Mus musculus Rundc3b – RUN domain-containing protein 3B

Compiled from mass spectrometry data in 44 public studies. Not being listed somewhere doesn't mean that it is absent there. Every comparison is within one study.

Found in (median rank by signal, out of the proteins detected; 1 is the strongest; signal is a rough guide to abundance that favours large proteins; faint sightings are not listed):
• MIN6 cells  no. 2800 of 8300 (1 study)
• striatum  no. 3200 of 7800 (3 studies, 3100 to 4200)
• cerebral cortex  no. 3500 of 7200 (3 studies, 2800 to 5100)
• brain  no. 3500 of 7400 (11 studies, middle half 3000 to 4600)
• primary neurons  no. 4000 of 9200 (1 study)
• hippocampal neurons  no. 3700 of 7300 (2 studies, 3400 to 3900)
• pancreatic islets  no. 4100 of 8400 (3 studies, 3200 to 5800)
• cortical neurons  no. 3800 of 6900 (3 studies, 3600 to 4300)
• hippocampus  no. 3800 of 6700 (7 studies, 3000 to 4500)
• prefrontal cortex  no. 3700 of 6200 (1 study)
• hypothalamus  no. 4000 of 6700 (4 studies, 2900 to 4800)
• testis  no. 4800 of 7200 (1 study)
• thalamus  no. 5300 of 8800 (1 study)
• spermatocytes  no. 4800 of 7000 (1 study)
• spinal cord  no. 4800 of 6900 (1 study)

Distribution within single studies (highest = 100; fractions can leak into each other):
• brain 100, kidney 12, liver 9
• striatum 100, septum 96, tectum 87, hippocampus 86, down to cerebellum 46

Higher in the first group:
• primary CD4+ T cells from mice transduced with a Foxk1 vector vs primary CD4+ T cells from mice transduced with an empty vector; FOXK1 overexpression vs empty vector, both activated with CD3/CD28 for 48 h: quantified only in FOXK1 48 h (n=4)

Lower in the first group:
• brain of C57BL/6J mice; 4 weeks vs 1 week of age: 1.6× (n=9)
• sorted male germ cells from mouse testis; early pachytene vs zygotene spermatocytes: 1.5× (n=3)

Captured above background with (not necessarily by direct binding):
• anti-AP-2 alpha and control IgG immunoprecipitates from cerebellum of 8-week-old wild-type mice; AP-2 alpha immunoprecipitation vs control IgG immunoprecipitation: quantified only in AP-2 alpha IP (n=4)
• anti-HA lysosome immunoprecipitates from mouse Neuro-2a neuroblastoma cells; TMEM192-3xHA anti-HA LysoIP vs untagged background, cells without human APOE: 28× (n=3)
• anti-HA lysosome immunoprecipitates from mouse Neuro-2a neuroblastoma cells; TMEM192-3xHA anti-HA LysoIP vs untagged background, cells expressing human APOE4: 43× (n=3)

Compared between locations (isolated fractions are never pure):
• Mus musculus; cerebellum vs frontal cortex: 1.6× lower (n=8)
• Mus musculus; kidney vs brain: 8.7× lower (n=2)
• Mus musculus; kidney vs brain: 4.3× lower (n=2)
• Mus musculus; liver vs brain: 11× lower (n=2)
• Mus musculus; liver vs brain: 3.6× lower (n=2)

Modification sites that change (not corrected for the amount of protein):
• S214 phosphorylation (UID90722): mouse IB10 embryonic stem cells; 0.1 Gy X-rays vs unirradiated, 0.5 h after irradiation: 1.7× lower (n=6)